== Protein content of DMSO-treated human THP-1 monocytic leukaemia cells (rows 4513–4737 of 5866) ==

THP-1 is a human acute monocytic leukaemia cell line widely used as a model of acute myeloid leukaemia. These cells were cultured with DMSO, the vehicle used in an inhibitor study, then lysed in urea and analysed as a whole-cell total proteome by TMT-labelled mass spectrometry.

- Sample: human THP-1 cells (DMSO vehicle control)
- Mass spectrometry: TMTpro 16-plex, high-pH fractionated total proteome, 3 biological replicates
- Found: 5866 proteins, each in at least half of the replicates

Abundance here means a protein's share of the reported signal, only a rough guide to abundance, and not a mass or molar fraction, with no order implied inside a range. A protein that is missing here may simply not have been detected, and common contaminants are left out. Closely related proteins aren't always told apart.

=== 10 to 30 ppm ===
gene	accession	protein
ABCD1	P33897	ATP-binding cassette sub-family D member 1
ABCD2	Q9UBJ2	ATP-binding cassette sub-family D member 2
ACSS3	Q9H6R3	Acyl-CoA synthetase short-chain family member 3, mitochondrial
ADO	Q96SZ5	2-aminoethanethiol dioxygenase
ALAS1	P13196	5-aminolevulinate synthase, non-specific, mitochondrial
AMPD2	Q01433	AMP deaminase 2
ANAPC16	Q96DE5	Anaphase-promoting complex subunit 16
ANKRD46	Q86W74	Ankyrin repeat domain-containing protein 46
AP3S1	Q92572	AP-3 complex subunit sigma-1
AP5B1	Q2VPB7	AP-5 complex subunit beta-1
AP5M1	Q9H0R1	AP-5 complex subunit mu-1
ARHGAP26	Q9UNA1	Rho GTPase-activating protein 26
ARRDC1	Q8N5I2	Arrestin domain-containing protein 1
ATAD2B	Q9ULI0	ATPase family AAA domain-containing protein 2B
ATE1	O95260	Arginyl-tRNA--protein transferase 1
ATG101	Q9BSB4	Autophagy-related protein 101
ATP11C	Q8NB49	Phospholipid-transporting ATPase IG
BARD1	Q99728	BRCA1-associated RING domain protein 1
BCL7C	Q8WUZ0	B-cell CLL/lymphoma 7 protein family member C
BDH2	Q9BUT1	Dehydrogenase/reductase SDR family member 6
BIRC5	O15392	Baculoviral IAP repeat-containing protein 5
BRAF	P15056	Serine/threonine-protein kinase B-raf
C11orf68	Q9H3H3	UPF0696 protein C11orf68
C15orf40	Q8WUR7	UPF0235 protein C15orf40
C8orf33	Q9H7E9	UPF0488 protein C8orf33
CACUL1	Q86Y37	CDK2-associated and cullin domain-containing protein 1
CAMK2G	Q13555	Calcium/calmodulin-dependent protein kinase type II subunit gamma
CASP10	Q92851	Caspase-10
CBFA2T3	O75081	Protein CBFA2T3
CCNH	P51946	Cyclin-H
CD276	Q5ZPR3	CD276 antigen
CD99L2	Q8TCZ2	CD99 antigen-like protein 2
CDIPT	O14735	CDP-diacylglycerol--inositol 3-phosphatidyltransferase
CEBPA	P49715	CCAAT/enhancer-binding protein alpha
CENPB	P07199	Major centromere autoantigen B
CHRAC1	Q9NRG0	Chromatin accessibility complex protein 1
CHURC1	Q8WUH1	Protein Churchill
CLK3	P49761	Dual specificity protein kinase CLK3
CMPK2	Q5EBM0	UMP-CMP kinase 2, mitochondrial
COL24A1	Q17RW2	Collagen alpha-1(XXIV) chain
COQ5	Q5HYK3	2-methoxy-6-polyprenyl-1,4-benzoquinol methylase, mitochondrial
CRABP1	P29762	Cellular retinoic acid-binding protein 1
CREBBP	Q92793	CREB-binding protein
CST3	P01034	Cystatin-C
CTSG	P08311	Cathepsin G
DCAF6	Q58WW2	DDB1- and CUL4-associated factor 6
DENND1C	Q8IV53	DENN domain-containing protein 1C
DHCR7	Q9UBM7	7-dehydrocholesterol reductase
DNAJC16	Q9Y2G8	DnaJ homolog subfamily C member 16
DOK1	Q99704	Docking protein 1
DPM3	Q9P2X0	Dolichol-phosphate mannosyltransferase subunit 3
EAPP	Q56P03	E2F-associated phosphoprotein
EIF2AK4	Q9P2K8	eIF-2-alpha kinase GCN2
EIF4EBP1	Q13541	Eukaryotic translation initiation factor 4E-binding protein 1
ENOSF1	Q7L5Y1	Mitochondrial enolase superfamily member 1
EPHX2	P34913	Bifunctional epoxide hydrolase 2
EXT2	Q93063	Exostosin-2
FAM210A	Q96ND0	Protein FAM210A
FBXO9	Q9UK97	F-box only protein 9
FDXR	P22570	NADPH:adrenodoxin oxidoreductase, mitochondrial
FEM1A	Q9BSK4	Protein fem-1 homolog A
FKBP1A	P62942	Peptidyl-prolyl cis-trans isomerase FKBP1A
FRA10AC1	Q70Z53	Protein FRA10AC1
FTSJ1	Q9UET6	tRNA (cytidine(32)/guanosine(34)-2'-O)-methyltransferase
GABARAP	O95166	Gamma-aminobutyric acid receptor-associated protein
GLIPR2	Q9H4G4	Golgi-associated plant pathogenesis-related protein 1
GLRX2	Q9NS18	Glutaredoxin-2, mitochondrial
GNG5	P63218	Guanine nucleotide-binding protein G(I)/G(S)/G(O) subunit gamma-5
GNPNAT1	Q96EK6	Glucosamine 6-phosphate N-acetyltransferase
GORAB	Q5T7V8	RAB6-interacting golgin
GPC3	P51654	Glypican-3
GTF2H3	Q13889	General transcription factor IIH subunit 3
H6PD	O95479	GDH/6PGL endoplasmic bifunctional protein
HAUS3	Q68CZ6	HAUS augmin-like complex subunit 3
HAUS7	Q99871	HAUS augmin-like complex subunit 7
HMG20B	Q9P0W2	SWI/SNF-related matrix-associated actin-dependent regulator of chromatin subfamily E member 1-related
HSPA2	P54652	Heat shock-related 70 kDa protein 2
IBA57	Q5T440	Iron-sulfur cluster assembly factor IBA57, mitochondrial
IL17RA	Q96F46	Interleukin-17 receptor A
IMP3	Q9NV31	U3 small nucleolar ribonucleoprotein protein IMP3
INPP5K	Q9BT40	Inositol polyphosphate 5-phosphatase K
IRGQ	Q8WZA9	Immunity-related GTPase family Q protein
KBTBD2	Q8IY47	Kelch repeat and BTB domain-containing protein 2
KHNYN	O15037	Protein KHNYN
KIF1C	O43896	Kinesin-like protein KIF1C
KMT2B	Q9UMN6	Histone-lysine N-methyltransferase 2B
L2HGDH	Q9H9P8	L-2-hydroxyglutarate dehydrogenase, mitochondrial
L3HYPDH	Q96EM0	Trans-3-hydroxy-L-proline dehydratase
MADD	Q8WXG6	MAP kinase-activating death domain protein
MALT1	Q9UDY8	Mucosa-associated lymphoid tissue lymphoma translocation protein 1
MAP2K6	P52564	Dual specificity mitogen-activated protein kinase kinase 6
MAP2K7	O14733	Dual specificity mitogen-activated protein kinase kinase 7
MAP3K2	Q9Y2U5	Mitogen-activated protein kinase kinase kinase 2
MAPKAP1	Q9BPZ7	Target of rapamycin complex 2 subunit MAPKAP1
MARCHF5	Q9NX47	E3 ubiquitin-protein ligase MARCHF5
MEAF6	Q9HAF1	Chromatin modification-related protein MEAF6
MED13	Q9UHV7	Mediator of RNA polymerase II transcription subunit 13
MED6	O75586	Mediator of RNA polymerase II transcription subunit 6
MGST1	P10620	Microsomal glutathione S-transferase 1
MIB1	Q86YT6	E3 ubiquitin-protein ligase MIB1
MIDEAS	Q6PJG2	Mitotic deacetylase-associated SANT domain protein
MINK1	Q8N4C8	Misshapen-like kinase 1
MKNK1	Q9BUB5	MAP kinase-interacting serine/threonine-protein kinase 1
MKRN2	Q9H000	E3 ubiquitin-protein ligase makorin-2
MND1	Q9BWT6	Meiotic nuclear division protein 1 homolog
MPRIP	Q6WCQ1	Myosin phosphatase Rho-interacting protein
MRPL13	Q9BYD1	Large ribosomal subunit protein uL13m
MRPL30	Q8TCC3	Large ribosomal subunit protein uL30m
MRPL51	Q4U2R6	Large ribosomal subunit protein mL51
MRPL9	Q9BYD2	Large ribosomal subunit protein bL9m
MSL3B	P0C860	MSL complex subunit 3B
MT-CO1	P00395	Cytochrome c oxidase subunit 1
MT-ND5	P03915	NADH-ubiquinone oxidoreductase chain 5
MTCL2	O94964	Microtubule cross-linking factor 2
MTFP1	Q9UDX5	Mitochondrial fission process protein 1
MTHFR	P42898	Methylenetetrahydrofolate reductase (NADPH)
MTRES1	Q9P0P8	Mitochondrial transcription rescue factor 1
MYSM1	Q5VVJ2	Deubiquitinase MYSM1
N4BP1	O75113	NEDD4-binding protein 1
NABP2	Q9BQ15	SOSS complex subunit B1
NARF	Q9UHQ1	Nuclear prelamin A recognition factor
NDUFA12	Q9UI09	NADH dehydrogenase [ubiquinone] 1 alpha subcomplex subunit 12
NDUFA3	O95167	NADH dehydrogenase [ubiquinone] 1 alpha subcomplex subunit 3
NFKBIB	Q15653	NF-kappa-B inhibitor beta
NHERF2	Q15599	Na(+)/H(+) exchange regulatory cofactor NHE-RF2
NIN	Q8N4C6	Ninein
NIT1	Q86X76	Deaminated glutathione amidase
NME1	P15531	Nucleoside diphosphate kinase A
NME2P1	O60361	Putative nucleoside diphosphate kinase
NOCT	Q9UK39	Nocturnin
NOTCH1	P46531	Neurogenic locus notch homolog protein 1
NSD1	Q96L73	Histone-lysine N-methyltransferase, H3 lysine-36 specific
NXT2	Q9NPJ8	NTF2-related export protein 2
OSBPL1A	Q9BXW6	Oxysterol-binding protein-related protein 1
PAN3	Q58A45	PAN2-PAN3 deadenylation complex subunit PAN3
PARP2	Q9UGN5	Poly [ADP-ribose] polymerase 2
PARS2	Q7L3T8	Probable proline--tRNA ligase, mitochondrial
PKMYT1	Q99640	Membrane-associated tyrosine- and threonine-specific cdc2-inhibitory kinase
PLEKHF2	Q9H8W4	Pleckstrin homology domain-containing family F member 2
PLPPR3	Q6T4P5	Phospholipid phosphatase-related protein type 3
PMM1	Q92871	Phosphomannomutase 1
POLE4	Q9NR33	DNA polymerase epsilon subunit 4
POLG	P54098	DNA polymerase subunit gamma-1
POLR1D	P0DPB6	DNA-directed RNA polymerases I and III subunit RPAC2
POLRMT	O00411	DNA-directed RNA polymerase, mitochondrial
PPM1F	P49593	Protein phosphatase 1F
PPP1R18	Q6NYC8	Phostensin
PSMB9	P28065	Proteasome subunit beta type-9
RAB4B	P61018	Ras-related protein Rab-4B
RAD51C	O43502	DNA repair protein RAD51 homolog 3
RBM45	Q8IUH3	RNA-binding protein 45
RICTOR	Q6R327	Rapamycin-insensitive companion of mTOR
RIOX1	Q9H6W3	Ribosomal oxygenase 1
RIPK2	O43353	Receptor-interacting serine/threonine-protein kinase 2
RNF169	Q8NCN4	E3 ubiquitin-protein ligase RNF169
RPP25L	Q8N5L8	Ribonuclease P protein subunit p25-like protein
RPUSD3	Q6P087	Mitochondrial mRNA pseudouridine synthase RPUSD3
RSBN1	Q5VWQ0	Lysine-specific demethylase 9
SAMD4B	Q5PRF9	Protein Smaug homolog 2
SASH1	O94885	SAM and SH3 domain-containing protein 1
SDE2	Q6IQ49	Splicing regulator SDE2
SENP3	Q9H4L4	Sentrin-specific protease 3
SEZ6L2	Q6UXD5	Seizure 6-like protein 2
SGO2	Q562F6	Shugoshin 2
SIL1	Q9H173	Nucleotide exchange factor SIL1
SINHCAF	Q9NP50	SIN3-HDAC complex-associated factor
SIRT7	Q9NRC8	NAD-dependent protein deacetylase sirtuin-7
SLC25A4	P12235	ADP/ATP translocase 1
SLC27A4	Q6P1M0	Long-chain fatty acid transport protein 4
SLC33A1	O00400	Acetyl-coenzyme A transporter 1
SMG7	Q92540	Nonsense-mediated mRNA decay factor SMG7
SRCAP	Q6ZRS2	Helicase SRCAP
STARD3	Q14849	StAR-related lipid transfer protein 3
STK11IP	Q8N1F8	Serine/threonine-protein kinase 11-interacting protein
STX17	P56962	Syntaxin-17
SUMO2	P61956	Small ubiquitin-related modifier 2
SURF1	Q15526	Surfeit locus protein 1
TAF1C	Q15572	TATA box-binding protein-associated factor RNA polymerase I subunit C
TAOK2	Q9UL54	Serine/threonine-protein kinase TAO2
TASOR2	Q5VWN6	Protein TASOR 2
TEX30	Q5JUR7	Testis-expressed protein 30
TGFB1	P01137	Transforming growth factor beta-1 proprotein
TGFBI	Q15582	Transforming growth factor-beta-induced protein ig-h3
TIMM17A	Q99595	Mitochondrial import inner membrane translocase subunit Tim17-A
TMEM126A	Q9H061	Transmembrane protein 126A
TMEM126B	Q8IUX1	Complex I assembly factor TMEM126B, mitochondrial
TMEM209	Q96SK2	Transmembrane protein 209
TNFAIP8	O95379	Tumor necrosis factor alpha-induced protein 8
TOP3A	Q13472	DNA topoisomerase 3-alpha
TOP3B	O95985	DNA topoisomerase 3-beta-1
TPM1	P09493	Tropomyosin alpha-1 chain
TPP1	O14773	Tripeptidyl-peptidase 1
TRAPPC5	Q8IUR0	Trafficking protein particle complex subunit 5
TRMT6	Q9UJA5	tRNA (adenine(58)-N(1))-methyltransferase non-catalytic subunit TRM6
TSEN54	Q7Z6J9	tRNA-splicing endonuclease subunit Sen54
TSPYL1	Q9H0U9	Testis-specific Y-encoded-like protein 1
TUBA8	Q9NY65	Tubulin alpha-8 chain
TUBGCP4	Q9UGJ1	Gamma-tubulin complex component 4
UBE2A	P49459	Ubiquitin-conjugating enzyme E2 A
UBE2E2	Q96LR5	Ubiquitin-conjugating enzyme E2 E2
UBE2L5	A0A1B0GUS4	Ubiquitin-conjugating enzyme E2 L5
UBN1	Q9NPG3	Ubinuclein-1
UBXN4	Q92575	UBX domain-containing protein 4
VKORC1	Q9BQB6	Vitamin K epoxide reductase complex subunit 1
VMA21	Q3ZAQ7	Vacuolar ATPase assembly integral membrane protein VMA21
VMP1	Q96GC9	Vacuole membrane protein 1
VPS26B	Q4G0F5	Vacuolar protein sorting-associated protein 26B
WDR6	Q9NNW5	tRNA (34-2'-O)-methyltransferase regulator WDR6
WDR7	Q9Y4E6	WD repeat-containing protein 7
WRAP53	Q9BUR4	Telomerase Cajal body protein 1
XAGE1A	Q9HD64	X antigen family member 1
XPA	P23025	DNA repair protein complementing XP-A cells
YBX3	P16989	Y-box-binding protein 3
YEATS2	Q9ULM3	YEATS domain-containing protein 2
YES1	P07947	Tyrosine-protein kinase Yes
YIPF6	Q96EC8	Protein YIPF6
ZBTB7A	O95365	Zinc finger and BTB domain-containing protein 7A
ZDHHC13	Q8IUH4	Palmitoyltransferase ZDHHC13
ZDHHC5	Q9C0B5	Palmitoyltransferase ZDHHC5
ZFYVE1	Q9HBF4	Zinc finger FYVE domain-containing protein 1
ZGPAT	Q8N5A5	Zinc finger CCCH-type with G patch domain-containing protein
ZMYM1	Q5SVZ6	Zinc finger MYM-type protein 1
ZNF143	P52747	Zinc finger protein 143
ZNF148	Q9UQR1	Zinc finger protein 148
ZNF691	Q5VV52	Zinc finger protein 691